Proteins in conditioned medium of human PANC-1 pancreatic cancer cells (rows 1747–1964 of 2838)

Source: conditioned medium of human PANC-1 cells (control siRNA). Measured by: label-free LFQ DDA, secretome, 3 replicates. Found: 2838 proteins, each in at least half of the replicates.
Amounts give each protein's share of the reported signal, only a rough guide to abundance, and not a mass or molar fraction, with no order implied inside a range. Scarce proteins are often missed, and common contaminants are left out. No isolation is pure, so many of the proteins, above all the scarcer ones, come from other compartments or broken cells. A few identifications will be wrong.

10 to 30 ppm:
ACADVL – Very long-chain specific acyl-CoA dehydrogenase, mitochondrial [P49748]; usual location: mitochondrion
ACAP2 – Arf-GAP with coiled-coil, ANK repeat and PH domain-containing protein 2 [Q15057]; usual location: cell membrane and endosome membrane
ACP7 – Acid phosphatase type 7 [Q6ZNF0]; usual location: secreted
ACTR10 – Actin-related protein 10 [Q9NZ32]; usual location: cytoplasm and cytoskeleton
ACY1 – Aminoacylase-1 [Q03154]; usual location: cytoplasm
ADGRG2 – Adhesion G-protein coupled receptor G2 [Q8IZP9]; usual location: apical cell membrane
AGFG1 – Arf-GAP domain and FG repeat-containing protein 1 [P52594]; usual location: nucleus and cytoplasmic vesicle
AMPD2 – AMP deaminase 2 [Q01433]
AP2S1 – AP-2 complex subunit sigma [P53680]; usual location: cell membrane and membrane
AP3D1 – AP-3 complex subunit delta-1 [O14617]; usual location: cytoplasm and Golgi
APIP – Methylthioribulose-1-phosphate dehydratase [Q96GX9]; usual location: cytoplasm
ARHGAP17 – Rho GTPase-activating protein 17 [Q68EM7]; usual location: membrane and cytoplasm
ARIH1 – E3 ubiquitin-protein ligase ARIH1 [Q9Y4X5]; usual location: cytoplasm and nucleus
ARIH2 – E3 ubiquitin-protein ligase ARIH2 [O95376]; usual location: nucleus and cytoplasm
ATG7 – Ubiquitin-like modifier-activating enzyme ATG7 [O95352]; usual location: cytoplasm and preautophagosomal structure
ATP1B1 – Sodium/potassium-transporting ATPase subunit beta-1 [P05026]; usual location: cell membrane and apical cell membrane
BACC1 – BPTF-associated chromatin complex component 1 [Q8IXM2]; usual location: nucleus
BCAP31 – B-cell receptor-associated protein 31 [P51572]; usual location: endoplasmic reticulum
BCHE – Cholinesterase [P06276]; usual location: secreted
BIRC6 – Dual E2 ubiquitin-conjugating enzyme/E3 ubiquitin-protein ligase BIRC6 [Q9NR09]; usual location: Golgi and endosome
BRCC3 – Lys-63-specific deubiquitinase BRCC36 [P46736]; usual location: nucleus and cytoplasm
C12orf57 – Protein C10 [Q99622]; usual location: cytoplasm
CCDC12 – Coiled-coil domain-containing protein 12 [Q8WUD4]
CD320 – CD320 antigen [Q9NPF0]; usual location: cell membrane
CD69 – Early activation antigen CD69 [Q07108]; usual location: cell membrane
CD99L2 – CD99 antigen-like protein 2 [Q8TCZ2]; usual location: cell membrane and cell junction
CDA – Cytidine deaminase [P32320]
CDK1 – Cyclin-dependent kinase 1 [P06493]; usual location: nucleus and cytoplasm
CDK2 – Cyclin-dependent kinase 2 [P24941]; usual location: cytoplasm and cytoskeleton
CEP170 – Centrosomal protein of 170 kDa [Q5SW79]; usual location: cytoplasm and cytoskeleton
CEP290 – Centrosomal protein of 290 kDa [O15078]; usual location: cytoplasm and cytoskeleton
CETN2 – Centrin-2 [P41208]; usual location: cytoplasm and cytoskeleton
CFDP1 – Craniofacial development protein 1 [Q9UEE9]; usual location: chromosome and centromere
CHAC2 – Glutathione-specific gamma-glutamylcyclotransferase 2 [Q8WUX2]; usual location: cytoplasm and cytosol
CHGB – Secretogranin-1 [P05060]; usual location: secreted
CHST14 – Carbohydrate sulfotransferase 14 [Q8NCH0]; usual location: Golgi
CIAO1 – Probable cytosolic iron-sulfur protein assembly protein CIAO1 [O76071]; usual location: cytoplasm
CNOT1 – CCR4-NOT transcription complex subunit 1 [A5YKK6]; usual location: cytoplasm and p-body
CNOT3 – CCR4-NOT transcription complex subunit 3 [O75175]; usual location: cytoplasm and nucleus
COL6A2 – Collagen alpha-2(VI) chain [P12110]; usual location: secreted and extracellular space
COLGALT1 – Procollagen galactosyltransferase 1 [Q8NBJ5]; usual location: endoplasmic reticulum
COMMD1 – COMM domain-containing protein 1 [Q8N668]; usual location: nucleus and cytoplasm
CPOX – Oxygen-dependent coproporphyrinogen-III oxidase, mitochondrial [P36551]; usual location: mitochondrion
CREG1 – Protein CREG1 [O75629]; usual location: secreted
CRELD1 – Protein disulfide isomerase CRELD1 [Q96HD1]; usual location: membrane
CTNNBL1 – Beta-catenin-like protein 1 [Q8WYA6]; usual location: nucleus and cytoplasm
CWC27 – Spliceosome-associated protein CWC27 homolog [Q6UX04]; usual location: nucleus
DCTN4 – Dynactin subunit 4 [Q9UJW0]; usual location: cytoplasm and cytoskeleton
DDI2 – Protein DDI1 homolog 2 [Q5TDH0]; usual location: cytoplasm and cytosol
DIABLO – Diablo IAP-binding mitochondrial protein [Q9NR28]; usual location: mitochondrion and cytoplasm
DNAJB4 – DnaJ homolog subfamily B member 4 [Q9UDY4]; usual location: cytoplasm and cell membrane
DNAJC3 – DnaJ homolog subfamily C member 3 [Q13217]; usual location: endoplasmic reticulum
DNAJC7 – DnaJ homolog subfamily C member 7 [Q99615]; usual location: cytoplasm and nucleus
DNMT1 – DNA (cytosine-5)-methyltransferase 1 [P26358]; usual location: nucleus
DPP7 – Dipeptidyl peptidase 2 [Q9UHL4]; usual location: lysosome and cytoplasmic vesicle
DPY30 – Protein dpy-30 homolog [Q9C005]; usual location: nucleus and Golgi
DRAP1 – Dr1-associated corepressor [Q14919]; usual location: nucleus
DST – Dystonin [Q03001]; usual location: cytoplasm and cytoskeleton
DYNC2H1 – Cytoplasmic dynein 2 heavy chain 1 [Q8NCM8]; usual location: cytoplasm and cytoskeleton
ECE1 – Endothelin-converting enzyme 1 [P42892]; usual location: cell membrane
EDIL3 – EGF-like repeat and discoidin I-like domain-containing protein 3 [O43854]; usual location: secreted
EFL1 – Elongation factor-like GTPase 1 [Q7Z2Z2]
EHD4 – EH domain-containing protein 4 [Q9H223]; usual location: early endosome membrane and recycling endosome membrane
EML2 – Echinoderm microtubule-associated protein-like 2 [O95834]; usual location: cytoplasm and cytoskeleton
EPHA7 – Ephrin type-A receptor 7 [Q15375]; usual location: cell membrane
EPN2 – Epsin-2 [O95208]; usual location: cytoplasm and cytoplasmic vesicle
EPS8L2 – Epidermal growth factor receptor kinase substrate 8-like protein 2 [Q9H6S3]; usual location: cytoplasm and cell projection
EXOSC2 – Exosome complex component RRP4 [Q13868]; usual location: cytoplasm and nucleus
EXOSC7 – Exosome complex component RRP42 [Q15024]; usual location: nucleus and nucleolus
FAM20C – Extracellular serine/threonine protein kinase FAM20C [Q8IXL6]; usual location: Golgi and secreted
FAU – Ubiquitin-like FUBI-ribosomal protein eS30 fusion protein [P62861]; usual location: cytoplasm and nucleus
FHL3 – Four and a half LIM domains protein 3 [Q13643]; usual location: nucleus and cytoplasm
FN3KRP – Ketosamine-3-kinase [Q9HA64]
GAPVD1 – GTPase-activating protein and VPS9 domain-containing protein 1 [Q14C86]; usual location: membrane and endosome
GFUS – GDP-L-fucose synthase [Q13630]
GNPNAT1 – Glucosamine 6-phosphate N-acetyltransferase [Q96EK6]; usual location: Golgi and endosome membrane
GNPTG – N-acetylglucosamine-1-phosphotransferase subunit gamma [Q9UJJ9]; usual location: secreted and Golgi
GOSR1 – Golgi SNAP receptor complex member 1 [O95249]; usual location: Golgi
GPHN – Gephyrin [Q9NQX3]; usual location: postsynaptic cell membrane and cell membrane
GPKOW – G-patch domain and KOW motifs-containing protein [Q92917]; usual location: nucleus
GRIPAP1 – GRIP1-associated protein 1 [Q4V328]; usual location: early endosome membrane and recycling endosome membrane
GRWD1 – Glutamate-rich WD repeat-containing protein 1 [Q9BQ67]; usual location: nucleus and nucleolus
HBS1L – HBS1-like protein [Q9Y450]; usual location: cytoplasm
HDAC1 – Histone deacetylase 1 [Q13547]; usual location: nucleus
HDGFL3 – Hepatoma-derived growth factor-related protein 3 [Q9Y3E1]; usual location: nucleus
HEBP1 – Heme-binding protein 1 [Q9NRV9]; usual location: cytoplasm
HIBCH – 3-hydroxyisobutyryl-CoA hydrolase, mitochondrial [Q6NVY1]; usual location: mitochondrion
HIF1AN – Hypoxia-inducible factor 1-alpha inhibitor [Q9NWT6]; usual location: nucleus and cytoplasm
HLA-E – HLA class I histocompatibility antigen, alpha chain E [P13747]; usual location: cell membrane and Golgi
HMOX2 – Heme oxygenase 2 [P30519]; usual location: microsome membrane and endoplasmic reticulum
HSD17B4 – Peroxisomal multifunctional enzyme type 2 [P51659]; usual location: peroxisome
IAH1 – Isoamyl acetate-hydrolyzing esterase 1 homolog [Q2TAA2]
ITM2B – Integral membrane protein 2B [Q9Y287]; usual location: Golgi and cell membrane
KIAA0319L – Dyslexia-associated protein KIAA0319-like protein [Q8IZA0]; usual location: cytoplasmic granule membrane and Golgi
KIF11 – Kinesin-like protein KIF11 [P52732]; usual location: cytoplasm and cytoskeleton
KIF4A – Chromosome-associated kinesin KIF4A [O95239]; usual location: nucleus and cytoplasm
KIFBP – KIF-binding protein [Q96EK5]; usual location: cytoplasm and cytoskeleton
LRP11 – Low-density lipoprotein receptor-related protein 11 [Q86VZ4]; usual location: membrane
LRRC20 – Leucine-rich repeat-containing protein 20 [Q8TCA0]
LRRC40 – Leucine-rich repeat-containing protein 40 [Q9H9A6]
LRRFIP2 – Leucine-rich repeat flightless-interacting protein 2 [Q9Y608]
LSM4 – U6 snRNA-associated Sm-like protein LSm4 [Q9Y4Z0]; usual location: nucleus
LZTFL1 – Leucine zipper transcription factor-like protein 1 [Q9NQ48]; usual location: cytoplasm
MAD2L1 – Mitotic spindle assembly checkpoint protein MAD2A [Q13257]; usual location: nucleus and chromosome
MAGED2 – Melanoma-associated antigen D2 [Q9UNF1]
MCM7 – DNA replication licensing factor MCM7 [P33993]; usual location: nucleus and chromosome
MDC1 – Mediator of DNA damage checkpoint protein 1 [Q14676]; usual location: nucleus and chromosome
MED29 – Mediator of RNA polymerase II transcription subunit 29 [Q9NX70]; usual location: nucleus
MGAT1 – Alpha-1,3-mannosyl-glycoprotein 2-beta-N-acetylglucosaminyltransferase [P26572]; usual location: Golgi and cytoplasm
MIA3 – Transport and Golgi organization protein 1 homolog [Q5JRA6]; usual location: endoplasmic reticulum
MRI1 – Methylthioribose-1-phosphate isomerase [Q9BV20]; usual location: nucleus and cytoplasm
MSH2 – DNA mismatch repair protein Msh2 [P43246]; usual location: nucleus and chromosome
MTA2 – Metastasis-associated protein MTA2 [O94776]; usual location: nucleus
MTDH – Protein LYRIC [Q86UE4]; usual location: endoplasmic reticulum and nucleus
NAGA – Alpha-N-acetylgalactosaminidase [P17050]; usual location: lysosome
NAPRT – Nicotinate phosphoribosyltransferase [Q6XQN6]; usual location: cytoplasm and cytosol
NFKB2 – Nuclear factor NF-kappa-B p100 subunit [Q00653]; usual location: nucleus and cytoplasm
NSRP1 – Nuclear speckle splicing regulatory protein 1 [Q9H0G5]; usual location: nucleus
NSUN2 – RNA cytosine C(5)-methyltransferase NSUN2 [Q08J23]; usual location: nucleus and nucleolus
NUFIP2 – FMR1-interacting protein NUFIP2 [Q7Z417]; usual location: nucleus and cytoplasm
OCLN – Occludin [Q16625]; usual location: cell membrane and cell junction
OLFML2A – Olfactomedin-like protein 2A [Q68BL7]; usual location: secreted
OSBP – Oxysterol-binding protein 1 [P22059]; usual location: cytoplasm and cytosol
PAAF1 – Proteasomal ATPase-associated factor 1 [Q9BRP4]
PAPSS1 – Bifunctional 3'-phosphoadenosine 5'-phosphosulfate synthase 1 [O43252]
PCDH9 – Protocadherin-9 [Q9HC56]; usual location: cell membrane
PCDHGC3 – Protocadherin gamma-C3 [Q9UN70]; usual location: cell membrane
PDS5B – Sister chromatid cohesion protein PDS5 homolog B [Q9NTI5]; usual location: nucleus
PHACTR4 – Phosphatase and actin regulator 4 [Q8IZ21]; usual location: cytoplasm and cell projection
PHF5A – PHD finger-like domain-containing protein 5A [Q7RTV0]; usual location: nucleus
PHGDH – D-3-phosphoglycerate dehydrogenase [O43175]
PLA2G15 – Lysosomal phospholipase A and acyltransferase [Q8NCC3]; usual location: lysosome and secreted
PLCB3 – 1-phosphatidylinositol 4,5-bisphosphate phosphodiesterase beta-3 [Q01970]; usual location: cytoplasm and membrane
PLPBP – Pyridoxal phosphate homeostasis protein [O94903]
PMM2 – Phosphomannomutase 2 [O15305]; usual location: cytoplasm
PNN – Pinin [Q9H307]; usual location: nucleus and cell junction
POGLUT3 – Protein O-glucosyltransferase 3 [Q7Z4H8]; usual location: endoplasmic reticulum
POLR1G – DNA-directed RNA polymerase I subunit RPA34 [O15446]; usual location: nucleus and nucleolus
POMP – Proteasome maturation protein [Q9Y244]; usual location: cytoplasm and cytosol
PPIL4 – Peptidyl-prolyl cis-trans isomerase-like 4 [Q8WUA2]; usual location: nucleus
PPP1R9B – Neurabin-2 [Q96SB3]; usual location: cytoplasm and cytoskeleton
PPP2R1B – Serine/threonine-protein phosphatase 2A 65 kDa regulatory subunit A beta isoform [P30154]
PPP6C – Serine/threonine-protein phosphatase 6 catalytic subunit [O00743]; usual location: mitochondrion and cytoplasm
PPT2 – Lysosomal thioesterase PPT2 [Q9UMR5]; usual location: lysosome
PREPL – Prolyl endopeptidase-like [Q4J6C6]; usual location: cytoplasm and cytosol
PRPF4 – U4/U6 small nuclear ribonucleoprotein Prp4 [O43172]; usual location: nucleus
PRPSAP2 – Phosphoribosyl pyrophosphate synthase-associated protein 2 [O60256]
PRRC1 – Protein PRRC1 [Q96M27]; usual location: Golgi and cytoplasm
PSIP1 – PC4 and SFRS1-interacting protein [O75475]; usual location: nucleus
PWP1 – Periodic tryptophan protein 1 homolog [Q13610]; usual location: nucleus and nucleolus
QDPR – Dihydropteridine reductase [P09417]
RABGGTA – Geranylgeranyl transferase type-2 subunit alpha [Q92696]
RAE1 – mRNA export factor RAE1 [P78406]; usual location: cytoplasm and nucleus
RALY – RNA-binding protein Raly [Q9UKM9]; usual location: nucleus
RAMACL/RAMAC – RNA guanine-N7 methyltransferase-activating subunit-like protein [A0A3B3IU46]; usual location: nucleus
RANGRF – Ran guanine nucleotide release factor [Q9HD47]; usual location: nucleus and cytoplasm
RBM10 – RNA-binding protein 10 [P98175]; usual location: nucleus
RBM25 – RNA-binding protein 25 [P49756]; usual location: nucleus and cytoplasm
RBM27 – RNA-binding protein 27 [Q9P2N5]; usual location: cytoplasm and nucleus
REEP5 – Receptor expression-enhancing protein 5 [Q00765]; usual location: endoplasmic reticulum and sarcoplasmic reticulum membrane
RMDN1 – Regulator of microtubule dynamics protein 1 [Q96DB5]; usual location: cytoplasm and cytoskeleton
RNMT – mRNA cap guanine-N(7) methyltransferase [O43148]; usual location: nucleus
RPL21 – Large ribosomal subunit protein eL21 [P46778]; usual location: cytoplasm and cytosol
RPL38 – Large ribosomal subunit protein eL38 [P63173]; usual location: cytoplasm
RPS26/RPS26P11 – Small ribosomal subunit protein eS26 [P62854]; usual location: cytoplasm and cytosol
SEMA7A – Semaphorin-7A [O75326]; usual location: cell membrane
SEPTIN6 – Septin-6 [Q14141]; usual location: cytoplasm and cytoskeleton
SETD7 – Histone-lysine N-methyltransferase SETD7 [Q8WTS6]; usual location: nucleus and chromosome
SFRP1 – Secreted frizzled-related protein 1 [Q8N474]; usual location: secreted
SLC39A14 – Metal cation symporter ZIP14 [Q15043]; usual location: cell membrane and apical cell membrane
SLC4A7 – Sodium bicarbonate cotransporter 3 [Q9Y6M7]; usual location: basolateral cell membrane and apical cell membrane
SMARCB1 – SWI/SNF-related matrix-associated actin-dependent regulator of chromatin subfamily B member 1 [Q12824]; usual location: nucleus
SMC1A – Structural maintenance of chromosomes protein 1A [Q14683]; usual location: nucleus and chromosome
SMC4 – Structural maintenance of chromosomes protein 4 [Q9NTJ3]; usual location: nucleus and cytoplasm
SMNDC1 – Survival of motor neuron-related-splicing factor 30 [O75940]; usual location: nucleus and cajal body
SNRPC – U1 small nuclear ribonucleoprotein C [P09234]; usual location: nucleus
SNRPE – Small nuclear ribonucleoprotein E [P62304]; usual location: cytoplasm and cytosol
SNW1 – SNW domain-containing protein 1 [Q13573]; usual location: nucleus
SPECC1 – Cytospin-B [Q5M775]; usual location: nucleus and membrane
SRGN – Serglycin [P10124]; usual location: cytoplasmic granule and cytolytic granule
SRRM1 – Serine/arginine repetitive matrix protein 1 [Q8IYB3]; usual location: nucleus
SRSF9 – Serine/arginine-rich splicing factor 9 [Q13242]; usual location: nucleus
SSBP1 – Single-stranded DNA-binding protein, mitochondrial [Q04837]; usual location: mitochondrion
STAU1 – Double-stranded RNA-binding protein Staufen homolog 1 [O95793]; usual location: cytoplasm and rough endoplasmic reticulum
STXBP1 – Syntaxin-binding protein 1 [P61764]; usual location: cytoplasm and cytosol
STXBP2 – Syntaxin-binding protein 2 [Q15833]
SUMF2 – Inactive C-alpha-formylglycine-generating enzyme 2 [Q8NBJ7]; usual location: endoplasmic reticulum
SUPT4H1 – Transcription elongation factor SPT4 [P63272]; usual location: nucleus
TAB1 – TGF-beta-activated kinase 1 and MAP3K7-binding protein 1 [Q15750]; usual location: cytoplasm and cytosol
TCEAL4 – Transcription elongation factor A protein-like 4 [Q96EI5]; usual location: nucleus
THOC7 – THO complex subunit 7 [Q6I9Y2]; usual location: cytoplasm and nucleus
TIA1 – Cytotoxic granule associated RNA binding protein TIA1 [P31483]; usual location: nucleus and cytoplasm
TMF1 – TATA element modulatory factor [P82094]; usual location: cytoplasm and nucleus
TNFRSF1B – Tumor necrosis factor receptor superfamily member 1B [P20333]; usual location: cell membrane and secreted
TRAP1 – Heat shock protein 75 kDa, mitochondrial [Q12931]; usual location: mitochondrion
TRNT1 – CCA tRNA nucleotidyltransferase 1, mitochondrial [Q96Q11]; usual location: mitochondrion and cytoplasm
TTLL12 – Tubulin--tyrosine ligase-like protein 12 [Q14166]; usual location: cytoplasm and midbody
TXN2 – Thioredoxin, mitochondrial [Q99757]; usual location: mitochondrion
UBA6 – Ubiquitin-like modifier-activating enzyme 6 [A0AVT1]
UBE2A – Ubiquitin-conjugating enzyme E2 A [P49459]; usual location: late endosome and lysosome
UBE2H – Ubiquitin-conjugating enzyme E2 H [P62256]
UBE2T – Ubiquitin-conjugating enzyme E2 T [Q9NPD8]; usual location: nucleus
UBE3A – Ubiquitin-protein ligase E3A [Q05086]; usual location: cytoplasm and nucleus
UBQLN2 – Ubiquilin-2 [Q9UHD9]; usual location: cytoplasm and nucleus
UPP1 – Uridine phosphorylase 1 [Q16831]
VPS4B – Vacuolar protein sorting-associated protein 4B [O75351]; usual location: late endosome membrane
WASF2 – Actin-binding protein WASF2 [Q9Y6W5]; usual location: cytoplasm and cytoskeleton
WDFY1 – WD repeat and FYVE domain-containing protein 1 [Q8IWB7]; usual location: early endosome
WDHD1 – WD repeat and HMG-box DNA-binding protein 1 [O75717]; usual location: nucleus and nucleoplasm
WDR5 – WD repeat-containing protein 5 [P61964]; usual location: nucleus
WFS1 – Wolframin [O76024]; usual location: endoplasmic reticulum and cytoplasmic vesicle
WRAP53 – Telomerase Cajal body protein 1 [Q9BUR4]; usual location: nucleus and cajal body
XPO4 – Exportin-4 [Q9C0E2]; usual location: cytoplasm and nucleus
XPO5 – Exportin-5 [Q9HAV4]; usual location: nucleus and cytoplasm
YAP1 – Transcriptional coactivator YAP1 [P46937]; usual location: cytoplasm and nucleus
ZC3HAV1 – Zinc finger CCCH-type antiviral protein 1 [Q7Z2W4]; usual location: cytoplasm and nucleus
ZCCHC8 – Zinc finger CCHC domain-containing protein 8 [Q6NZY4]; usual location: nucleus and nucleoplasm
ZNF326 – DBIRD complex subunit ZNF326 [Q5BKZ1]; usual location: nucleus